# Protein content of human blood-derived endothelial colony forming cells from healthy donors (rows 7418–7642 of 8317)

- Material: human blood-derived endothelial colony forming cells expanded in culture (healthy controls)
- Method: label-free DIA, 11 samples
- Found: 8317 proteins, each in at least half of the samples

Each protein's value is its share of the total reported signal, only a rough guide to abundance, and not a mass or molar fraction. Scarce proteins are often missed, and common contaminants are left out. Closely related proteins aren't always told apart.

Gene name,Name,Abundance (ppm),Detected in
INPP5B,"Type II inositol 1,4,5-trisphosphate 5-phosphatase",3.4,11/11
GRB14,Growth factor receptor-bound protein 14,3.4,8/11
TAX1BP1,Tax1-binding protein 1,3.4,11/11
PTPRS,Receptor-type tyrosine-protein phosphatase S,3.4,11/11
KANSL3,KAT8 regulatory NSL complex subunit 3,3.4,11/11
APC,Adenomatous polyposis coli protein,3.4,11/11
PLAAT3,Phospholipase A and acyltransferase 3,3.4,11/11
CEP112,Centrosomal protein of 112 kDa,3.4,11/11
LZTS2,Leucine zipper putative tumor suppressor 2,3.4,11/11
FEM1B,Protein fem-1 homolog B,3.3,11/11
UGCG,Ceramide glucosyltransferase,3.3,11/11
IRF9,Interferon regulatory factor 9,3.3,10/11
ACD,Adrenocortical dysplasia protein homolog,3.3,11/11
SLC25A25,Mitochondrial adenyl nucleotide antiporter SLC25A25,3.3,11/11
ZBTB1,Zinc finger and BTB domain-containing protein 1,3.3,11/11
POLR3G,DNA-directed RNA polymerase III subunit RPC7,3.3,10/11
LEPR,Leptin receptor,3.3,10/11
PYROXD1,Pyridine nucleotide-disulfide oxidoreductase domain-containing protein 1,3.3,11/11
C1orf21,Uncharacterized protein C1orf21,3.3,10/11
FAM83G,Protein FAM83G,3.3,10/11
RNF130,E3 ubiquitin-protein ligase RNF130,3.3,10/11
LMBRD2,G-protein coupled receptor-associated protein LMBRD2,3.3,11/11
DNAAF2,Protein kintoun,3.3,11/11
HMG20B,SWI/SNF-related matrix-associated actin-dependent regulator of chromatin subfamily E member 1-related,3.3,11/11
WDR35,WD repeat-containing protein 35,3.3,11/11
MBIP,MAP3K12-binding inhibitory protein 1,3.3,11/11
ULBP3,UL16-binding protein 3,3.3,11/11
LRRC17,Leucine-rich repeat-containing protein 17,3.3,10/11
RAD54L2,Helicase ARIP4,3.3,11/11
NOCT,Nocturnin,3.3,11/11
UNC93B1,Protein unc-93 homolog B1,3.3,11/11
A4GALT,Lactosylceramide 4-alpha-galactosyltransferase,3.3,11/11
SCAP,Sterol regulatory element-binding protein cleavage-activating protein,3.3,11/11
FBXO9,F-box only protein 9,3.3,11/11
ATRAID,All-trans retinoic acid-induced differentiation factor,3.3,8/11
NR2C1,Nuclear receptor subfamily 2 group C member 1,3.3,11/11
CERS1,Ceramide synthase 1,3.3,11/11
WRN,Bifunctional 3'-5' exonuclease/ATP-dependent helicase WRN,3.3,11/11
FMOD,Fibromodulin,3.2,7/11
JUNB,Transcription factor JunB,3.2,11/11
HHEX,Hematopoietically-expressed homeobox protein HHEX,3.2,11/11
RBM23,Probable RNA-binding protein 23,3.2,11/11
CDAN1,Codanin-1,3.2,11/11
NSL1,Kinetochore-associated protein NSL1 homolog,3.2,11/11
G6PC3,Glucose-6-phosphatase 3,3.2,11/11
PRICKLE1,Prickle-like protein 1,3.2,10/11
GORAB,RAB6-interacting golgin,3.2,11/11
MGAT4A,"Alpha-1,3-mannosyl-glycoprotein 4-beta-N-acetylglucosaminyltransferase A",3.2,10/11
CA5B,"Carbonic anhydrase 5B, mitochondrial",3.2,11/11
PLEKHO1,Pleckstrin homology domain-containing family O member 1,3.2,11/11
ING3,Inhibitor of growth protein 3,3.2,11/11
SH3BP2,SH3 domain-binding protein 2,3.2,11/11
ARL5B,ADP-ribosylation factor-like protein 5B,3.2,11/11
PAPOLG,Poly(A) polymerase gamma,3.2,11/11
CFAP36,Cilia- and flagella-associated protein 36,3.2,11/11
SEMA3F,Semaphorin-3F,3.2,11/11
ALDH1L2,Mitochondrial 10-formyltetrahydrofolate dehydrogenase,3.2,11/11
CHTF18,Chromosome transmission fidelity protein 18 homolog,3.2,11/11
DMXL2,DmX-like protein 2,3.2,11/11
MEF2A/MEF2C/MEF2D,Myocyte-specific enhancer factor 2A,3.2,10/11
CDK10,Cyclin-dependent kinase 10,3.2,11/11
MFSD3,Major facilitator superfamily domain-containing protein 3,3.2,11/11
CAPN15,Calpain-15,3.2,11/11
DISP2,Protein dispatched homolog 2,3.2,7/11
MCUR1,Mitochondrial calcium uniporter regulator 1,3.2,11/11
FBLN5,Fibulin-5,3.2,11/11
ARL14EP,ARL14 effector protein,3.2,11/11
TYSND1,Peroxisomal leader peptide-processing protease,3.2,11/11
LAMB3,Laminin subunit beta-3,3.2,10/11
EVI2B,Protein EVI2B,3.2,10/11
ZEB2,Zinc finger E-box-binding homeobox 2,3.1,10/11
PCDHB2,Protocadherin beta-2,3.1,11/11
COMP,Cartilage oligomeric matrix protein,3.1,11/11
CD163L1,Scavenger receptor cysteine-rich type 1 protein M160,3.1,10/11
FOXC2,Forkhead box protein C2,3.1,11/11
ZNF827,Zinc finger protein 827,3.1,11/11
ZNF362,Zinc finger protein 362,3.1,11/11
TRIM41,E3 ubiquitin-protein ligase TRIM41,3.1,11/11
LRRC70,Leucine-rich repeat-containing protein 70,3.1,11/11
SLC66A2,Solute carrier family 66 member 2,3.1,11/11
DPH7,Diphthine methyltransferase,3.1,11/11
HVCN1,Voltage-gated hydrogen channel 1,3.1,11/11
RAB38,Ras-related protein Rab-38,3.1,9/11
ETV3,ETS translocation variant 3,3.1,11/11
NCR3,Natural cytotoxicity triggering receptor 3,3.1,9/11
TADA2B,Transcriptional adapter 2-beta,3.1,11/11
HECA,Headcase protein homolog,3.1,11/11
ADCK1,AarF domain-containing protein kinase 1,3.1,11/11
LATS2,Serine/threonine-protein kinase LATS2,3.1,11/11
GLRX2,"Glutaredoxin-2, mitochondrial",3.1,11/11
SFT2D2,Vesicle transport protein SFT2B,3.1,11/11
STRIP2,Striatin-interacting protein 2,3.1,11/11
CACHD1,VWFA and cache domain-containing protein 1,3.1,8/11
RRN3,RNA polymerase I-specific transcription initiation factor RRN3,3.1,11/11
FBXL6,F-box/LRR-repeat protein 6,3.1,11/11
RBM41,RNA-binding protein 41,3.1,11/11
PLCL2,Inactive phospholipase C-like protein 2,3.1,9/11
TNFRSF14,Tumor necrosis factor receptor superfamily member 14,3.1,11/11
PIK3R2,Phosphatidylinositol 3-kinase regulatory subunit beta,3.1,11/11
FBP1,"Fructose-1,6-bisphosphatase 1",3.1,11/11
IFT57,Intraflagellar transport protein 57 homolog,3,11/11
LRRC42,Leucine-rich repeat-containing protein 42,3,11/11
CNTNAP3,Contactin-associated protein-like 3,3,11/11
SLC22A23,Solute carrier family 22 member 23,3,9/11
RNASEH1,Ribonuclease H1,3,11/11
RCBTB2,RCC1 and BTB domain-containing protein 2,3,11/11
PGF,Placenta growth factor,3,10/11
ERICH1,Glutamate-rich protein 1,3,10/11
MPLKIP,M-phase-specific PLK1-interacting protein,3,11/11
UBL3,Ubiquitin-like protein 3,3,11/11
SNCAIP,Synphilin-1,3,11/11
NEMP1,Nuclear envelope integral membrane protein 1,3,11/11
ZNF574,Zinc finger protein 574,3,11/11
SGCB,Beta-sarcoglycan,3,11/11
TMEM41B,Transmembrane protein 41B,3,11/11
CALHM2,Calcium homeostasis modulator protein 2,3,11/11
ATAD2B,ATPase family AAA domain-containing protein 2B,3,11/11
BBS1,BBSome complex member BBS1,3,11/11
UCK1,Uridine-cytidine kinase 1,3,11/11
SZT2,KICSTOR complex protein SZT2,3,11/11
HLA-F,"HLA class I histocompatibility antigen, alpha chain F",3,11/11
MST1,Hepatocyte growth factor-like protein,3,10/11
COL14A1,Collagen alpha-1(XIV) chain,3,11/11
SOS2,Son of sevenless homolog 2,3,11/11
ASH1L,Histone-lysine N-methyltransferase ASH1L,3,11/11
TNXB,Tenascin-X,3,9/11
DMD,Dystrophin,3,11/11
TMEM120B,Transmembrane protein 120B,3,11/11
TNRC18,Trinucleotide repeat-containing gene 18 protein,2.9,11/11
ZDHHC12,Palmitoyltransferase ZDHHC12,2.9,11/11
REPIN1,DNA-binding protein REPIN1,2.9,11/11
WBP1L,WW domain binding protein 1-like,2.9,11/11
PPP2R3C,Serine/threonine-protein phosphatase 2A regulatory subunit B'' subunit gamma,2.9,11/11
GLYCTK,Glycerate kinase,2.9,11/11
SUSD1,Sushi domain-containing protein 1,2.9,11/11
MED26,Mediator of RNA polymerase II transcription subunit 26,2.9,11/11
SCAPER,S phase cyclin A-associated protein in the endoplasmic reticulum,2.9,11/11
KAT2B,Histone acetyltransferase KAT2B,2.9,11/11
TMEFF1,Tomoregulin-1,2.9,10/11
SP2,Transcription factor Sp2,2.9,11/11
POM121B/POM121C/POM121,Putative nuclear envelope pore membrane protein POM 121B,2.9,11/11
ZNF358,Zinc finger protein 358,2.9,11/11
GPRASP2,G-protein coupled receptor-associated sorting protein 2,2.9,10/11
C1RL,Complement C1r subcomponent-like protein,2.9,11/11
ANKRD1,Ankyrin repeat domain-containing protein 1,2.9,8/11
GINS2,DNA replication complex GINS protein PSF2,2.9,8/11
RAD1,Cell cycle checkpoint protein RAD1,2.9,10/11
IGFBP2,Insulin-like growth factor-binding protein 2,2.9,10/11
SUDS3,Sin3 histone deacetylase corepressor complex component SDS3,2.9,11/11
DEPDC5,GATOR1 complex protein DEPDC5,2.9,11/11
PABPC1L,Polyadenylate-binding protein 1-like,2.9,11/11
SLC43A1,Large neutral amino acids transporter small subunit 3,2.9,11/11
TMEM248,Transmembrane protein 248,2.9,11/11
KLF6,Krueppel-like factor 6,2.9,11/11
METTL8,"tRNA N(3)-cytidine methyltransferase METTL8, mitochondrial",2.9,11/11
KIF21A,Kinesin-like protein KIF21A,2.9,11/11
ZDHHC8,Palmitoyltransferase ZDHHC8,2.9,11/11
TLK1,Serine/threonine-protein kinase tousled-like 1,2.9,11/11
EXD3,Exonuclease mut-7 homolog,2.9,11/11
LRIG2,Leucine-rich repeats and immunoglobulin-like domains protein 2,2.9,11/11
CERCAM,Inactive glycosyltransferase 25 family member 3,2.9,11/11
PLPP2,Phospholipid phosphatase 2,2.9,8/11
BEND3,BEN domain-containing protein 3,2.9,11/11
TTPAL,Alpha-tocopherol transfer protein-like,2.9,11/11
PRG4,Proteoglycan 4,2.8,11/11
RNF141,RING finger protein 141,2.8,11/11
HGFAC,Hepatocyte growth factor activator serine protease,2.8,11/11
SLC25A16,Solute carrier family 25 member 16,2.8,11/11
ZHX2,Zinc fingers and homeoboxes protein 2,2.8,11/11
TNFRSF21,Tumor necrosis factor receptor superfamily member 21,2.8,11/11
SUCO,SUN domain-containing ossification factor,2.8,11/11
TEAD1,Transcriptional enhancer factor TEF-1,2.8,11/11
SGPP1,Sphingosine-1-phosphate phosphatase 1,2.8,11/11
C1orf216,UPF0500 protein C1orf216,2.8,11/11
SP140L,Nuclear body protein SP140-like protein,2.8,11/11
RCBTB1,RCC1 and BTB domain-containing protein 1,2.8,11/11
FBXL2,F-box/LRR-repeat protein 2,2.8,11/11
DPH6,Diphthine--ammonia ligase,2.8,11/11
BRMS1L,Breast cancer metastasis-suppressor 1-like protein,2.8,11/11
ZNF771,Zinc finger protein 771,2.8,10/11
DMGDH,"Dimethylglycine dehydrogenase, mitochondrial",2.8,8/11
FBXO45,F-box/SPRY domain-containing protein 1,2.8,11/11
RAPGEF3,Rap guanine nucleotide exchange factor 3,2.8,10/11
NRN1,Neuritin,2.8,11/11
BICRA,BRD4-interacting chromatin-remodeling complex-associated protein,2.8,11/11
ATP11B,Phospholipid-transporting ATPase IF,2.8,11/11
TAB3,TGF-beta-activated kinase 1 and MAP3K7-binding protein 3,2.8,11/11
HOXA5,Homeobox protein Hox-A5,2.8,11/11
IL1RAP,Interleukin-1 receptor accessory protein,2.8,11/11
COQ10B,"Coenzyme Q-binding protein COQ10 homolog B, mitochondrial",2.8,11/11
PARP16,Protein mono-ADP-ribosyltransferase PARP16,2.8,10/11
CWF19L2,CWF19-like protein 2,2.8,11/11
OSBPL7,Oxysterol-binding protein-related protein 7,2.8,11/11
IFFO2,Intermediate filament family orphan 2,2.8,9/11
KLHL7,Kelch-like protein 7,2.8,11/11
TXNL4B,Thioredoxin-like protein 4B,2.8,11/11
MRM2,"rRNA methyltransferase 2, mitochondrial",2.7,11/11
DNAJC25,DnaJ homolog subfamily C member 25,2.7,11/11
NR1H2,Oxysterols receptor LXR-beta,2.7,11/11
PCDHGB5,Protocadherin gamma-B5,2.7,8/11
KIF2C,Kinesin-like protein KIF2C,2.7,11/11
TMEM260,Protein O-mannosyl-transferase TMEM260,2.7,11/11
ACTMAP,Actin maturation protease,2.7,11/11
DKK1,Dickkopf-related protein 1,2.7,11/11
MZT1,Mitotic-spindle organizing protein 1,2.7,10/11
S100A9,Protein S100-A9,2.7,11/11
RNF10,E3 ubiquitin-protein ligase RNF10,2.7,11/11
FOSL1,Fos-related antigen 1,2.7,8/11
UBE2T,Ubiquitin-conjugating enzyme E2 T,2.7,10/11
TMEM129,E3 ubiquitin-protein ligase TM129,2.7,11/11
NBEA,Neurobeachin,2.7,10/11
TBC1D12,TBC1 domain family member 12,2.7,11/11
DSCC1,Sister chromatid cohesion protein DCC1,2.7,11/11
COL13A1,Collagen alpha-1(XIII) chain,2.7,11/11
VPS9D1,VPS9 domain-containing protein 1,2.7,11/11
FBXL7,F-box/LRR-repeat protein 7,2.7,11/11
OFD1,Centriole and centriolar satellite protein OFD1,2.7,11/11
SNX25,Sorting nexin-25,2.7,11/11
HACE1,E3 ubiquitin-protein ligase HACE1,2.7,11/11
RGL1,Ral guanine nucleotide dissociation stimulator-like 1,2.7,11/11
CAB39L,Calcium-binding protein 39-like,2.7,11/11
SENP6,Sentrin-specific protease 6,2.7,11/11
ITGA9,Integrin alpha-9,2.7,7/11
PCGF3,Polycomb group RING finger protein 3,2.7,11/11
UBN2,Ubinuclein-2,2.7,11/11